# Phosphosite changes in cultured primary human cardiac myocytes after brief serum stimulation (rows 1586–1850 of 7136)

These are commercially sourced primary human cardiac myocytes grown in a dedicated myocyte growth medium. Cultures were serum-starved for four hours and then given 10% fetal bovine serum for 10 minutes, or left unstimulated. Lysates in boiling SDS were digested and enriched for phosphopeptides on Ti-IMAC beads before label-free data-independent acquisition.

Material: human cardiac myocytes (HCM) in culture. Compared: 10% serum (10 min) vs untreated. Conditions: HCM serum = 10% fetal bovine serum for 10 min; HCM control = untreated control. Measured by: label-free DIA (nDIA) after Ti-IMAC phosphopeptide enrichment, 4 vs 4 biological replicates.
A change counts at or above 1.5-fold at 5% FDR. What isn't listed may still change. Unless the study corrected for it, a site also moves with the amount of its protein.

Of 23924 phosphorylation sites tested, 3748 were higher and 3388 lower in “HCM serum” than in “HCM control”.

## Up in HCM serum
SLC46A1 S458 [Q96NT5]: 8.1×, 4/4 agree; NOP56 S563 [O00567]: 8.1×, 4/4 agree; CABIN1 T2154 [Q9Y6J0]: 8×, 4/4 agree; CRK S74 [P46108]: 8×, 4/4 agree; JCAD S723 [Q9P266]: 8×, 4/4 agree; ATF2 T116 [P15336]: 8×, 4/4 agree; REXO1 S121 [Q8N1G1]: 8×, 4/4 agree; SYNJ1 T1048 [O43426]: 8×, 4/4 agree; GTF2E2 S18 [P29084]: 8×, 4/4 agree; WDR33 T907 [Q9C0J8]: 7.9×, 4/4 agree; HDAC7 S507 [Q8WUI4]: 7.9×, 4/4 agree; HDAC4 S339 [P56524]: 7.9×, 4/4 agree; GPBP1 S49 [Q86WP2]: 7.9×, 4/4 agree; TRIP10 S506 [Q15642]: 7.9×, 4/4 agree; MYO10 S1130 [Q9HD67]: 7.9×, 4/4 agree; TAF9 S149 [Q16594]: 7.9×, 4/4 agree; TP53BP1 T1609 [Q12888]: 7.9×, 4/4 agree; SIPA1L3 S1111 [O60292]: 7.9×, 4/4 agree.
PSMB4 S26 [P28070]: 7.8×, 4/4 agree; SRRT S136 [Q9BXP5]: 7.8×, 4/4 agree; NELFA T277 [Q9H3P2]: 7.8×, 4/4 agree; EPS15L1 S672 [Q9UBC2]: 7.8×, 4/4 agree; MRNIP S217 [Q6NTE8]: 7.8×, 4/4 agree; DMXL1 S924 [Q9Y485]: 7.8×, 4/4 agree; CRACD S978 [Q6ZU35]: 7.8×, 4/4 agree; ZW10 S12 [O43264]: 7.8×, 4/4 agree; PLD1 S626 [Q13393]: 7.8×, 4/4 agree; DSTYK S10 [Q6XUX3]: 7.8×, 4/4 agree; NFIX S322 [Q14938]: 7.7×, 4/4 agree; BCL9 S873 [O00512]: 7.7×, 4/4 agree; PDCD5 S42 [O14737]: 7.7×, 4/4 agree; PLEKHO2 S164 [Q8TD55]: 7.7×, 4/4 agree; NHSL2 S899 [Q5HYW2]: 7.7×, 4/4 agree; SH2D5 S411 [Q6ZV89]: 7.7×, 4/4 agree; PKP4 S422 [Q99569]: 7.7×, 4/4 agree; CDCP1 S797 [Q9H5V8]: 7.6×, 4/4 agree.
VASP T284 [P50552]: 7.6×, 4/4 agree; CNK3/IPCEF1 T398 [G9CGD6]: 7.6×, 4/4 agree; TNKS1BP1 S942 [Q9C0C2]: 7.6×, 4/4 agree; ANXA2 S234 [P07355]: 7.6×, 4/4 agree; ZNF469 T425 [Q96JG9]: 7.6×, 4/4 agree; NCOA5 T379 [Q9HCD5]: 7.5×, 4/4 agree; ZNF830 S225 [Q96NB3]: 7.5×, 4/4 agree; MYO9B Y2140 [Q13459]: 7.5×, 4/4 agree; DLC1 S828 [Q96QB1]: 7.5×, 4/4 agree; MAPK3 T202 [P27361]: 7.5×, 4/4 agree; GORASP2 S99 [Q9H8Y8]: 7.5×, 4/4 agree; NHSL2 S266 [Q5HYW2]: 7.5×, 4/4 agree; NSD3 S637 [Q9BZ95]: 7.5×, 4/4 agree; YLPM1 S756 [P49750]: 7.5×, 4/4 agree; ARHGEF40 S409 [Q8TER5]: 7.5×, 4/4 agree; ARFIP2 S72 [P53365]: 7.5×, 4/4 agree; RNF135 S159 [Q8IUD6]: 7.5×, 4/4 agree; NBEA S1717 [Q8NFP9]: 7.4×, 4/4 agree.
GAB1 S637 [Q13480]: 7.4×, 4/4 agree; WIZ S1480 [O95785]: 7.4×, 4/4 agree; ERRFI1 Y458 [Q9UJM3]: 7.4×, 4/4 agree; ASH1L T2339 [Q9NR48]: 7.4×, 4/4 agree; CRYBG3 S1007 [Q68DQ2]: 7.4×, 4/4 agree; GSDME S252 [O60443]: 7.4×, 4/4 agree; MCM3AP S114 [O60318]: 7.4×, 4/4 agree; NUP107 T64 [P57740]: 7.4×, 4/4 agree; WASF3 S235 [Q9UPY6]: 7.3×, 4/4 agree; CEP170B S1088 [Q9Y4F5]: 7.3×, 4/4 agree; LRRFIP2 S582 [Q9Y608]: 7.3×, 4/4 agree; PUF60 T314 [Q9UHX1]: 7.3×, 4/4 agree; CCDC137 S233 [Q6PK04]: 7.3×, 4/4 agree; PRKD2 S518 [Q9BZL6]: 7.3×, 4/4 agree; RBM14 S280 [Q96PK6]: 7.3×, 4/4 agree; CHD2 S1728 [O14647]: 7.3×, 4/4 agree; RPRD2 S1099 [Q5VT52]: 7.3×, 4/4 agree; PPP6R2 S877 [O75170]: 7.2×, 4/4 agree.
ARHGEF28 S1598 [Q8N1W1]: 7.2×, 4/4 agree; ARFIP1 T361 [P53367]: 7.2×, 4/4 agree; SPAG7 S202 [O75391]: 7.2×, 4/4 agree; TGS1 T187 [Q96RS0]: 7.2×, 4/4 agree; NUMA1 S1969 [Q14980]: 7.2×, 4/4 agree; UTP14A S434 [Q9BVJ6]: 7.2×, 4/4 agree; FARP1 S1038 [Q9Y4F1]: 7.2×, 4/4 agree; NPR2 S526 [P20594]: 7.2×, 4/4 agree; SLMAP S148 [Q14BN4]: 7.2×, 4/4 agree; NUMA1 S2047 [Q14980]: 7.1×, 4/4 agree; AMFR S542 [Q9UKV5]: 7.1×, 4/4 agree; SRRM2 S2335 [Q9UQ35]: 7.1×, 4/4 agree; KMT2C S2068 [Q8NEZ4]: 7.1×, 4/4 agree; DEAF1 T432 [O75398]: 7.1×, 4/4 agree; AKAP13 T2391 [Q12802]: 7.1×, 4/4 agree; SLC4A4 S86 [Q9Y6R1]: 7.1×, 4/4 agree; RGL2 S761 [O15211]: 7×, 4/4 agree; HEATR3 T340 [Q7Z4Q2]: 7×, 4/4 agree.
SENP2 S333 [Q9HC62]: 7×, 4/4 agree; WAC S266 [Q9BTA9]: 7×, 4/4 agree; EMD S110 [P50402]: 7×, 4/4 agree; RAPH1 S1189 [Q70E73]: 7×, 4/4 agree; TGIF2 S153 [Q9GZN2]: 7×, 4/4 agree; DGKI S710 [O75912]: 7×, 4/4 agree; PEAK1 S864 [Q9H792]: 7×, 4/4 agree; PRKD1 S237 [Q15139]: 7×, 4/4 agree; TACC1 T250 [O75410]: 7×, 4/4 agree; OSBP T332 [P22059]: 6.9×, 4/4 agree; KATNB1 S421 [Q9BVA0]: 6.9×, 4/4 agree; EHMT2 T44 [Q96KQ7]: 6.9×, 4/4 agree; APBA2 S11 [Q99767]: 6.9×, 4/4 agree; COPZ1 S166 [P61923]: 6.9×, 4/4 agree; HIBCH S236 [Q6NVY1]: 6.9×, 4/4 agree; ZNF148 T670 [Q9UQR1]: 6.9×, 4/4 agree; DGKZ T71 [Q13574]: 6.9×, 4/4 agree; ZNF106 S452 [Q9H2Y7]: 6.9×, 4/4 agree.
TMUB1 S98 [Q9BVT8]: 6.9×, 4/4 agree; CTF1 S7 [Q16619]: 6.9×, 4/4 agree; SIPA1L1 S1390 [O43166]: 6.9×, 4/4 agree; NCOA3 S1033 [Q9Y6Q9]: 6.9×, 4/4 agree; UBXN7 S280 [O94888]: 6.9×, 4/4 agree; ZNF609 S379 [O15014]: 6.9×, 4/4 agree; SYDE1 S224 [Q6ZW31]: 6.9×, 4/4 agree; CCDC9 T381 [Q9Y3X0]: 6.9×, 4/4 agree; DMWD T459 [Q09019]: 6.8×, 4/4 agree; ZNF148 S665 [Q9UQR1]: 6.8×, 4/4 agree; PPP4R1 S496 [Q8TF05]: 6.8×, 4/4 agree; DLGAP5 T329 [Q15398]: 6.8×, 4/4 agree; FAM13A S302 [O94988]: 6.8×, 4/4 agree; KIF21B S1167 [O75037]: 6.8×, 4/4 agree; IRAG1 S481 [Q9Y6F6]: 6.8×, 4/4 agree; AGTR1 Y339 [P30556]: 6.8×, 4/4 agree; SLX4IP T189 [Q5VYV7]: 6.8×, 4/4 agree; DENND4A S957 [Q7Z401]: 6.8×, 4/4 agree.
SNX33 Y55 [Q8WV41]: 6.8×, 4/4 agree; HOOK3 S687 [Q86VS8]: 6.8×, 4/4 agree; KDM3B S798 [Q7LBC6]: 6.7×, 4/4 agree; COBLL1 T1056 [Q53SF7]: 6.7×, 4/4 agree; MACF1 S2466 [Q9UPN3]: 6.7×, 4/4 agree; MAVS S373 [Q7Z434]: 6.7×, 4/4 agree.

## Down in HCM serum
ADAR S825 [P55265]: 7.2×, 4/4 agree; UROD S61 [P06132]: 7.2×, 4/4 agree; FLII S860 [Q13045]: 7.1×, 4/4 agree; PDZRN3 S898 [Q9UPQ7]: 7.1×, 4/4 agree; AHNAK2 S3495 [Q8IVF2]: 7.1×, 4/4 agree; PRKCA S10 [P17252]: 7.1×, 4/4 agree; ZNF800 S334 [Q2TB10]: 7.1×, 4/4 agree; ERO1A S106 [Q96HE7]: 7×, 4/4 agree; DAXX S668 [Q9UER7]: 7×, 4/4 agree; CABLES2 S130 [Q9BTV7]: 7×, 4/4 agree; SGSM2 S637 [O43147]: 7×, 4/4 agree; NDE1 T215 [Q9NXR1]: 7×, 4/4 agree; SIPA1L1 S258 [O43166]: 7×, 4/4 agree; ICE1 S960 [Q9Y2F5]: 7×, 4/4 agree.
HIVEP1 T79 [P15822]: 6.9×, 4/4 agree; C2CD3 S282 [Q4AC94]: 6.9×, 4/4 agree; PRAG1 S837 [Q86YV5]: 6.9×, 4/4 agree; FOSL1 S265 [P15407]: 6.9×, 4/4 agree; CEP131 S146 [Q9UPN4]: 6.9×, 4/4 agree; ICE2 S605 [Q659A1]: 6.9×, 4/4 agree; LMOD1 S508 [P29536]: 6.9×, 4/4 agree; FAM117B S194 [Q6P1L5]: 6.9×, 4/4 agree; PLCB1 S417 [Q9NQ66]: 6.9×, 4/4 agree; WIZ S1517 [O95785]: 6.8×, 4/4 agree; KMT2D S3837 [O14686]: 6.8×, 4/4 agree; CLIP4 S562 [Q8N3C7]: 6.8×, 4/4 agree; DHX38 Y222 [Q92620]: 6.8×, 4/4 agree; L3MBTL2 S67 [Q969R5]: 6.8×, 4/4 agree.
FAM171A1 T514 [Q5VUB5]: 6.8×, 4/4 agree; AHNAK S4516 [Q09666]: 6.7×, 4/4 agree; SEH1L S189 [Q96EE3]: 6.7×, 4/4 agree; FAM171B S700 [Q6P995]: 6.7×, 4/4 agree; TNS1 T1277 [Q9HBL0]: 6.7×, 4/4 agree; DMD S3549 [P11532]: 6.7×, 4/4 agree; PHACTR4 T226 [Q8IZ21]: 6.7×, 4/4 agree; CRYBG3 S1966 [Q68DQ2]: 6.7×, 4/4 agree; PKP4 S231 [Q99569]: 6.7×, 4/4 agree; RBM15B T238 [Q8NDT2]: 6.7×, 4/4 agree; FAM219A S47 [Q8IW50]: 6.7×, 4/4 agree; SPEN T1826 [Q96T58]: 6.7×, 4/4 agree; FCHSD2 Y659 [O94868]: 6.7×, 4/4 agree; SEMA4C S772 [Q9C0C4]: 6.7×, 4/4 agree.
LMO7 S263 [Q8WWI1]: 6.6×, 4/4 agree; PRDX5 T97 [P30044]: 6.6×, 4/4 agree; CDK12 S681 [Q9NYV4]: 6.6×, 4/4 agree; SETD2 S744 [Q9BYW2]: 6.6×, 4/4 agree; PLPPR4 S461 [Q7Z2D5]: 6.6×, 4/4 agree; GAB1 Y447 [Q13480]: 6.5×, 4/4 agree; CTIF S328 [O43310]: 6.5×, 4/4 agree; TAGLN2 S185 [P37802]: 6.5×, 4/4 agree; SIPA1L1 S110 [O43166]: 6.5×, 4/4 agree; MYRIP T342 [Q8NFW9]: 6.5×, 4/4 agree; HIVEP2 S526 [P31629]: 6.5×, 4/4 agree; SPATS2L S531 [Q9NUQ6]: 6.5×, 4/4 agree; MAP1B S1076 [P46821]: 6.5×, 4/4 agree; RASAL2 S803 [Q9UJF2]: 6.5×, 4/4 agree.
MAST2 S106 [Q6P0Q8]: 6.5×, 4/4 agree; NACA S1342 [E9PAV3]: 6.4×, 4/4 agree; ARFIP1 S44 [P53367]: 6.4×, 4/4 agree; BCR T385 [P11274]: 6.4×, 4/4 agree; TRIM2 T371 [Q9C040]: 6.4×, 4/4 agree; FLOT1 Y203 [O75955]: 6.4×, 4/4 agree; STAM2 S177 [O75886]: 6.4×, 4/4 agree; TCF4 S87 [P15884]: 6.4×, 4/4 agree; RIPOR1 S45 [Q6ZS17]: 6.4×, 4/4 agree; AHNAK2 S5481 [Q8IVF2]: 6.3×, 4/4 agree; NHSL2 S423 [Q5HYW2]: 6.3×, 4/4 agree; PALM T145 [O75781]: 6.3×, 4/4 agree; PALM T141 [O75781]: 6.3×, 4/4 agree; MAPRE3 S176 [Q9UPY8]: 6.3×, 4/4 agree.
DLG3 S493 [Q92796]: 6.3×, 4/4 agree; SIPA1L1 S1087 [O43166]: 6.3×, 4/4 agree; NR3C2 S250 [P08235]: 6.3×, 4/4 agree; RABEP1 S410 [Q15276]: 6.3×, 4/4 agree; KIF7 S1220 [Q2M1P5]: 6.3×, 4/4 agree; SLC20A1 S265 [Q8WUM9]: 6.3×, 4/4 agree; HELZ S1247 [P42694]: 6.3×, 4/4 agree; SRGAP2 S916 [O75044]: 6.3×, 4/4 agree; MPHOSPH9 S874 [Q99550]: 6.3×, 4/4 agree; ARHGAP29 S1110 [Q52LW3]: 6.3×, 4/4 agree; IL4R S357 [P24394]: 6.3×, 4/4 agree; ARHGAP1 S223 [Q07960]: 6.2×, 4/4 agree; TANK S129 [Q92844]: 6.2×, 4/4 agree; IRS1 S1005 [P35568]: 6.2×, 4/4 agree.
MYPN Y422 [Q86TC9]: 6.2×, 4/4 agree; ZNF687 S266 [Q8N1G0]: 6.2×, 4/4 agree; FRS2 S403 [Q8WU20]: 6.2×, 4/4 agree; DENND2B S48 [P78524]: 6.1×, 4/4 agree; SSH3 T17 [Q8TE77]: 6.1×, 4/4 agree; MDC1 T1671 [Q14676]: 6.1×, 4/4 agree; APPL2 T399 [Q8NEU8]: 6.1×, 4/4 agree; ZDHHC8 S606 [Q9ULC8]: 6.1×, 4/4 agree; LYSMD1 S33 [Q96S90]: 6.1×, 4/4 agree; PLEKHG2 S1289 [Q9H7P9]: 6.1×, 4/4 agree; SIK3 S34 [Q9Y2K2]: 6.1×, 4/4 agree; HCN2 S754 [Q9UL51]: 6.1×, 4/4 agree; AMPH S506 [P49418]: 6.1×, 4/4 agree; MAP2K7 S35 [O14733]: 6×, 4/4 agree.
RPTOR Y793 [Q8N122]: 6×, 4/4 agree; ZNF524 S5 [Q96C55]: 6×, 4/4 agree; MAP2K7 T66 [O14733]: 6×, 4/4 agree; BLTP1 S3706 [Q2LD37]: 6×, 4/4 agree; CHERP S855 [Q8IWX8]: 6×, 4/4 agree; CEP164 S430 [Q9UPV0]: 6×, 4/4 agree; PLEKHA5 T868 [Q9HAU0]: 6×, 4/4 agree; TMF1 S112 [P82094]: 6×, 4/4 agree; SON S998 [P18583]: 5.9×, 4/4 agree; VAPA Y59 [Q9P0L0]: 5.9×, 4/4 agree; PRDM2 S739 [Q13029]: 5.9×, 4/4 agree; SYNJ1 S1345 [O43426]: 5.9×, 4/4 agree; CABLES1 S73 [Q8TDN4]: 5.9×, 4/4 agree; WIPI1 S267 [Q5MNZ9]: 5.9×, 4/4 agree.
NFATC4 S382 [Q14934]: 5.9×, 4/4 agree; VIM S22 [P08670]: 5.9×, 4/4 agree; ITSN2 S110 [Q9NZM3]: 5.9×, 4/4 agree; PANK1 S215 [Q8TE04]: 5.9×, 4/4 agree; CREBBP S1019 [Q92793]: 5.9×, 4/4 agree; CLIP2 S314 [Q9UDT6]: 5.9×, 4/4 agree; RGL3 S569 [Q3MIN7]: 5.9×, 4/4 agree; ANKS1A S677 [Q92625]: 5.8×, 4/4 agree; DVL1 S676 [O14640]: 5.8×, 4/4 agree; MYLK S827 [Q15746]: 5.8×, 4/4 agree; DLC1 S190 [Q96QB1]: 5.8×, 4/4 agree; ZNF687 S271 [Q8N1G0]: 5.8×, 4/4 agree; TRIM37 S817 [O94972]: 5.8×, 4/4 agree; WNK1 S2286 [Q9H4A3]: 5.8×, 4/4 agree.
DLGAP5 S767 [Q15398]: 5.7×, 4/4 agree; KIF20B S1715 [Q96Q89]: 5.7×, 4/4 agree; AMPH S262 [P49418]: 5.7×, 4/4 agree; KIF13B S1497 [Q9NQT8]: 5.7×, 4/4 agree; AMOTL1 S882 [Q8IY63]: 5.7×, 4/4 agree; PLS3 S293 [P13797]: 5.7×, 4/4 agree; YIF1B T13 [Q5BJH7]: 5.7×, 4/4 agree.